== Human Calu-3 lung adenocarcinoma cells three days after ancestral SARS-CoV-2 infection versus UV-inactivated virus ==

Calu-3 cells come from a human lung adenocarcinoma and form an airway epithelial layer that SARS-CoV-2 can infect. They were exposed for two hours to either live ancestral-strain virus or the same virus inactivated by ultraviolet light, then washed and cultured for three days. The UV-treated virus can still bind cells but cannot replicate. Comparing the two therefore isolates the effects of productive infection from those of simply contacting viral particles.

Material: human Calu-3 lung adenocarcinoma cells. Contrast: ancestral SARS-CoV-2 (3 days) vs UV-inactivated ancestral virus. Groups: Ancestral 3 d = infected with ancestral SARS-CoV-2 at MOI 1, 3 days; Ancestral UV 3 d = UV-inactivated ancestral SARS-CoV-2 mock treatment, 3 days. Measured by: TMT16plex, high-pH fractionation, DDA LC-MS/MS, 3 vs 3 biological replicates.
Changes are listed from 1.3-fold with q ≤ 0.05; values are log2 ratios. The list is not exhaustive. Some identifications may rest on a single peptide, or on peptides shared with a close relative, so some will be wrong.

Of 8604 proteins compared, 164 were higher and 66 lower in “Ancestral 3 d” than in “Ancestral UV 3 d”.

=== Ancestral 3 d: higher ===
SLC15A3: +3.2, 3/3 agree; OAS2: +2.5, 3/3 agree; OAS1: +2.5, 3/3 agree; IFI44: +2.3, 3/3 agree; IFIT3: +2.2, 3/3 agree; IFIT2: +2.2, 3/3 agree; MX2: +2.2, 3/3 agree; MX1: +2.1, 3/3 agree; IFIT1: +2.1, 3/3 agree; TRIM22: +2.1, 3/3 agree; CMPK2: +2.1, 3/3 agree; ISG15: +2.0, 3/3 agree; IFIH1: +2.0, 3/3 agree; LGALS9: +1.9, 3/3 agree; DDX60: +1.9, 3/3 agree; ISG20: +1.9, 3/3 agree; IFI44L: +1.9, 3/3 agree; USP18: +1.9, 3/3 agree; CLTRN: +1.8, 3/3 agree.
HERC5: +1.8, 3/3 agree; RSAD2: +1.7, 3/3 agree; IDO1: +1.7, 3/3 agree; DHX58: +1.7, 3/3 agree; GBP4: +1.7, 3/3 agree; OASL: +1.6, 3/3 agree; HELZ2: +1.6, 3/3 agree; UBE2L6: +1.6, 3/3 agree; EPSTI1: +1.6, 3/3 agree; OAS3: +1.5, 3/3 agree; IFI16: +1.5, 3/3 agree; BST2: +1.5, 3/3 agree; GSDMB: +1.5, 3/3 agree; STAT1: +1.5, 3/3 agree; TRANK1: +1.5, 3/3 agree; IRF9: +1.5, 3/3 agree; PARP10: +1.4, 3/3 agree; LAMP3: +1.4, 3/3 agree; TRIM14: +1.4, 3/3 agree.
HLA-B: +1.4, 3/3 agree; TAP2: +1.4, 3/3 agree; DDX60L: +1.4, 3/3 agree; GBP1: +1.3, 3/3 agree; RIGI: +1.3, 3/3 agree; CIMAP1B: +1.3, 3/3 agree; SP110: +1.3, 3/3 agree; TAP1: +1.3, 3/3 agree; SAMD9L: +1.3, 3/3 agree; HERC6: +1.3, 3/3 agree; STAT2: +1.3, 3/3 agree; DTX3L: +1.3, 3/3 agree; IFI35: +1.2, 3/3 agree; CD274: +1.2, 3/3 agree; PARP9: +1.2, 3/3 agree; SP100: +1.2, 3/3 agree; SAMHD1: +1.1, 3/3 agree; BTC: +1.1, 3/3 agree; TAPBP: +1.1, 3/3 agree.
IFIT5: +1.1, 3/3 agree; SAMD9: +1.1, 3/3 agree; ZBP1: +1.1, 3/3 agree; CX3CL1: +1.1, 3/3 agree; FBXO6: +1.1, 3/3 agree; IRF7: +1.0, 3/3 agree; HLA-F: +1.0, 3/3 agree; B2M: +1.0, 3/3 agree; XAF1: +1.0, 3/3 agree; TREX1: +1.0, 3/3 agree; NT5C3A: +1.0, 3/3 agree; CLCNKB: +1.0, 3/3 agree; TRIM21: +1.0, 3/3 agree; RNF213: +1.0, 3/3 agree; PARP14: +1.0, 3/3 agree; TYMP: +1.0, 3/3 agree; TNFSF10: +1.0, 3/3 agree; THEMIS2: +1.0, 3/3 agree; PML: +0.9, 3/3 agree.
CASP1: +0.9, 3/3 agree; PLSCR1: +0.9, 3/3 agree; LAP3: +0.9, 3/3 agree; APOL6: +0.9, 3/3 agree; NMI: +0.9, 3/3 agree; UBA7: +0.9, 3/3 agree; PARP12: +0.9, 3/3 agree; HLA-A: +0.9, 3/3 agree; EIF2AK2: +0.9, 3/3 agree; SP140L: +0.8, 3/3 agree; GBP7: +0.8, 3/3 agree; APOBEC3G: +0.8, 3/3 agree; HLA-C: +0.8, 3/3 agree; PLAUR: +0.8, 3/3 agree; CNTRL: +0.8, 3/3 agree; LGALS3BP: +0.8, 3/3 agree; WARS1: +0.8, 3/3 agree; NUB1: +0.8, 3/3 agree; SYT14: +0.8, 3/3 agree.
SHFL: +0.8, 3/3 agree; GTPBP2: +0.7, 3/3 agree; ZCCHC2: +0.7, 3/3 agree; TDRD7: +0.7, 3/3 agree; APOL3: +0.7, 3/3 agree; IL4I1: +0.7, 3/3 agree; SEC16B: +0.7, 3/3 agree; CFAP100: +0.7, 3/3 agree; BTN3A3: +0.7, 3/3 agree; HSH2D: +0.7, 3/3 agree; SLFN5: +0.7, 3/3 agree; GDF15: +0.7, 3/3 agree; NTRK3: +0.7, 3/3 agree; CEACAM1: +0.7, 3/3 agree; PLEKHA4: +0.6, 3/3 agree; HLA-E: +0.6, 3/3 agree; HLA-DPA1: +0.6, 3/3 agree; UNC93B1: +0.6, 3/3 agree; PIK3AP1: +0.6, 3/3 agree.
PSMB9: +0.6, 3/3 agree; GBP3: +0.6, 3/3 agree; ZNFX1: +0.6, 3/3 agree; RAB42: +0.6, 3/3 agree; PNPT1: +0.6, 3/3 agree; SEMA3B: +0.6, 3/3 agree; MASTL: +0.5, 3/3 agree; CSMD1: +0.5, 3/3 agree; CTSO: +0.5, 3/3 agree; IFRD1: +0.5, 3/3 agree; APOL1: +0.5, 3/3 agree; KRTCAP3: +0.5, 3/3 agree; CYP2J2: +0.5, 3/3 agree; GNAL: +0.5, 3/3 agree; XBP1: +0.5, 3/3 agree; TLR3: +0.5, 3/3 agree; OGFR: +0.5, 3/3 agree; TMEM62: +0.5, 3/3 agree; SLC6A9: +0.5, 3/3 agree.
FST: +0.5, 3/3 agree; TRIM38: +0.5, 3/3 agree; ABTB2: +0.5, 3/3 agree; PRKD2: +0.5, 3/3 agree; CDK18: +0.5, 3/3 agree; TTC39B: +0.5, 3/3 agree; RBCK1: +0.5, 3/3 agree; LIPA: +0.5, 3/3 agree; HEXD: +0.5, 3/3 agree; CNP: +0.4, 3/3 agree; CHKB: +0.4, 3/3 agree; N4BP1: +0.4, 3/3 agree; LGMN: +0.4, 3/3 agree; PSMB10: +0.4, 3/3 agree; CBX4: +0.4, 3/3 agree; FLRT3: +0.4, 3/3 agree; THUMPD2: +0.4, 3/3 agree; OPTN: +0.4, 3/3 agree; TRAF6: +0.4, 3/3 agree.
EHD4: +0.4, 3/3 agree; PSME2: +0.4, 3/3 agree; SEMA7A: +0.4, 3/3 agree; RNF31: +0.4, 3/3 agree; LDHC: +0.4, 3/3 agree; PRR15: +0.4, 3/3 agree; ZC3HAV1: +0.4, 3/3 agree; CFH: +0.4, 3/3 agree; TRIM25: +0.4, 3/3 agree; ADAR: +0.4, 3/3 agree; DAB2IP: +0.4, 3/3 agree; TUBE1: +0.4, 3/3 agree.

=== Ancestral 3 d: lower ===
TMBIM6: -1.4, 3/3 agree; GPAM: -1.2, 3/3 agree; PAH: -1.1, 3/3 agree; SMIM24: -1.1, 3/3 agree; TNFRSF10D: -0.9, 3/3 agree; EGR1: -0.8, 3/3 agree; ASF1B: -0.8, 3/3 agree; ZNF460: -0.7, 3/3 agree; IFNAR1: -0.7, 3/3 agree; TFCP2L1: -0.7, 3/3 agree; LTBP1: -0.6, 3/3 agree; SERF2: -0.6, 3/3 agree.
TGOLN2: -0.6, 3/3 agree; UPK1B: -0.6, 3/3 agree; SMIM22: -0.6, 3/3 agree; VAV3: -0.6, 3/3 agree; SCD: -0.6, 3/3 agree; TIMM17A: -0.6, 3/3 agree; TCN1: -0.6, 3/3 agree; SDC1: -0.5, 3/3 agree; NPC2: -0.5, 3/3 agree; GJB1: -0.5, 3/3 agree; ACE2: -0.5, 3/3 agree; MAGED1: -0.5, 3/3 agree.
PMEPA1: -0.5, 3/3 agree; PAIP2B: -0.5, 3/3 agree; BCAS1: -0.5, 3/3 agree; STK17A: -0.5, 3/3 agree; CD63: -0.5, 3/3 agree; ABI3BP: -0.5, 3/3 agree; SLC12A2: -0.5, 3/3 agree; ITM2A: -0.5, 3/3 agree; ANXA13: -0.5, 3/3 agree; WBP2: -0.5, 3/3 agree; FGFBP1: -0.5, 3/3 agree; MUC5AC: -0.5, 3/3 agree.
GM2A: -0.5, 3/3 agree; MRFAP1: -0.5, 3/3 agree; TSPAN6: -0.4, 3/3 agree; COL12A1: -0.4, 3/3 agree; OLFM4: -0.4, 3/3 agree; WDR54: -0.4, 3/3 agree; PLEKHB1: -0.4, 3/3 agree; SAPCD2: -0.4, 3/3 agree; SLC3A1: -0.4, 3/3 agree; MGAM2: -0.4, 3/3 agree; SLC39A10: -0.4, 3/3 agree; C14orf119: -0.4, 3/3 agree.
DMAC1: -0.4, 3/3 agree; LYZ: -0.4, 3/3 agree; CADPS: -0.4, 3/3 agree; FBLN1: -0.4, 3/3 agree; HAPSTR1: -0.4, 3/3 agree; CXCL5: -0.4, 3/3 agree; DSEL: -0.4, 3/3 agree; MME: -0.4, 3/3 agree; CHCHD2: -0.4, 3/3 agree; TRHDE: -0.4, 3/3 agree; NCOA4: -0.4, 3/3 agree; MLF1: -0.4, 3/3 agree.
SDC4: -0.4, 3/3 agree; LAMC1: -0.4, 3/3 agree; GPSM2: -0.4, 3/3 agree; HELLS: -0.4, 3/3 agree; CDCA7L: -0.4, 3/3 agree; MANSC1: -0.4, 3/3 agree.

The increases are almost entirely interferon-stimulated genes, including the OAS, IFIT and MX families, ISG15 with its conjugation enzymes UBA7, UBE2L6 and HERC5 and its deconjugating protease USP18, and the RNA sensors IFIH1 and DHX58. ACE2, the viral entry receptor, is modestly lower in infected cells, as is the type I interferon receptor subunit IFNAR1.